Holocytochrome c-type synthase (Cchl), Drosophila melanogaster

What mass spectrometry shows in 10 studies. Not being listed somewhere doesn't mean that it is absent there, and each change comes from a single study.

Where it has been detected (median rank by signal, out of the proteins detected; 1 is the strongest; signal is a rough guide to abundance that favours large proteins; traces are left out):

- flight muscle; no. 190 of 2200 (1 study)
- whole body; no. 1700 of 4900 (2 studies, 1200 to 2200)
- testis; no. 2000 of 5700 (1 study)
- head; no. 2600 of 5300 (3 studies, 2300 to 2600)
- S2R+ cells; no. 2500 of 4200 (1 study)
- larva; no. 3100 of 5100 (2 studies, 2700 to 3500)
- prepupa; no. 3700 of 6900 (1 study)

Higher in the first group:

- heterozygous atg2 mutation vs mtDNA mutator alone [whole third instar Drosophila melanogaster larvae]: 2.1-fold (n=4)
- heterozygous dilp1 mutation vs mtDNA mutator alone [whole third instar Drosophila melanogaster larvae]: 2.3-fold (n=4)
- heterozygous tim14 mutation vs mtDNA mutator alone [whole third instar Drosophila melanogaster larvae]: 1.8-fold (n=4)

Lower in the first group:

- salm knockdown vs wild type [indirect flight muscles of adult Drosophila melanogaster]: 3.5-fold (n=2)
- POLγ exonuclease-deficient mtDNA mutator vs tamas wild-type control [whole third instar Drosophila melanogaster larvae]: 1.5-fold (n=4)

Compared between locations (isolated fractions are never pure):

- jump muscle vs flight muscle [Drosophila melanogaster]: 9.7-fold lower (n=2)